Bos taurus TUBB5, Tubulin beta-5 chain

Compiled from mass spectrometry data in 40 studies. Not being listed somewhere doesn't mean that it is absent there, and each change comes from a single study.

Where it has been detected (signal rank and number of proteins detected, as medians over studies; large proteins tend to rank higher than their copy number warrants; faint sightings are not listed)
- cumulus cells; rank 29 of 2100 (1 study)
- rumen epithelium; rank 43 of 3000 (1 study)
- myoblasts; rank 86 of 4800 (1 study)
- corpus luteum; rank 57 of 1700 (1 study)
- testis; rank 98 of 4400 (1 study)
- granulosa cells; rank 120 of 4100 (1 study)
- peripheral blood lymphocytes; rank 93 of 1900 (1 study)
- 4-6 cell embryo; rank 90 of 1600 (1 study)
- 8-12 cell embryo; rank 110 of 1600 (1 study)
- cerebral cortex; rank 100 of 1200 (1 study)
- endometrial epithelial cells; rank 120 of 1700 (1 study)
- anterior pituitary; rank 210 of 3800 (1 study)
- milk somatic cells; rank 130 of 1500 (1 study)
- soft palate epithelial cells (Bos taurus with Foot-and-mouth disease virus); rank 200 of 2400 (1 study)
- kidney; rank 350 of 5200 (1 study)
- blastocyst; rank 240 of 2200 (2 studies, 86 to 400)
- submandibular gland; rank 310 of 3100 (1 study)
- rumen wall; rank 200 of 560 (1 study)
- skeletal muscle; rank 290 of 940 (1 study)
- oocytes; rank 260 of 700 (2 studies, 56 to 460)
- vitreous humor; rank 340 of 1200 (1 study)
- MDBK cells; rank 600 of 3100 (1 study)
- blood serum; rank 220 of 400 (1 study)
- arcuate nucleus; rank 790 of 4300 (1 study)
- MDBK cells (Bos taurus with Caprine alphaherpesvirus 1); rank 680 of 3100 (1 study)
- longissimus thoracis muscle; rank 330 of 600 (1 study)
- embryo; rank 570 of 1700 (1 study)
- liver; rank 480 of 720 (1 study)
- sperm; rank 790 of 1600 (2 studies, 560 to 1000)

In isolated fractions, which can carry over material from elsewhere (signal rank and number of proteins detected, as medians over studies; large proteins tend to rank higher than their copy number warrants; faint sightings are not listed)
- endometrium, decellularized extracellular matrix; rank 12 of 1900 (1 study)
- ovarian cortex, decellularized extracellular matrix; rank 14 of 1900 (1 study)
- BL20 cells, extracellular vesicles (Bos taurus with Theileria annulata); rank 11 of 810 (1 study)
- ovarian medulla, decellularized extracellular matrix; rank 20 of 2200 (1 study)
- oviduct, decellularized extracellular matrix; rank 26 of 2500 (1 study)
- rod outer segments, membranes; rank 39 of 2900 (1 study)
- lens cortex, insoluble fraction; rank 73 of 1200 (1 study)
- vitreous humor, extracellular vesicles; rank 70 of 970 (1 study)
- retinal rod outer segment discs, membranes; rank 46 of 380 (1 study)
- retinal rod outer segment discs, soluble fraction; rank 28 of 140 (1 study)
- blood serum, filter-retained particles; rank 85 of 1100 (1 study)
- uterine fluid, extracellular vesicles; rank 120 of 1600 (2 studies, 70 to 160)
- lens cortex, soluble fraction; rank 84 of 710 (1 study)
- bone, guanidine HCl extract; rank 140 of 620 (1 study)
- fetal bovine serum, small extracellular vesicles; rank 170 of 800 (1 study)
- liver, membranes; rank 280 of 1000 (1 study)
- heart, mitochondria; rank 540 of 3500 (1 study)

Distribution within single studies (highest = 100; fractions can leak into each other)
- ovarian cortex decellularized extracellular matrix 100, endometrium decellularized extracellular matrix 55, ovarian medulla decellularized extracellular matrix 54, oviduct decellularized extracellular matrix 45

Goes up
- heat inactivation after EV depletion vs heat inactivation before EV depletion — small extracellular vesicles isolated by ultracentrifugation from foetal bovine serum — 1.7× (n=3)

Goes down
- estrous cycle day 8-12 vs day 5-7 — corpus luteum of German Fleckvieh dairy cows — 1.6× (n=8)

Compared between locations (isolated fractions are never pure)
- outer cortex region 1 vs outer cortex region 2 — soluble fraction of lens cortex fiber cells from bovine lenses — 1.6× higher (n=4)
- outer cortex region 2 vs inner cortex — insoluble fraction of lens cortex fiber cells from bovine lenses — 9.1× higher (n=4)
- outer cortex region 2 vs inner cortex — soluble fraction of lens cortex fiber cells from bovine lenses — 3.4× higher (n=4)
- ovarian cortex vs ovarian medulla — Bos taurus decellularized extracellular matrix — 1.7× higher (n=10)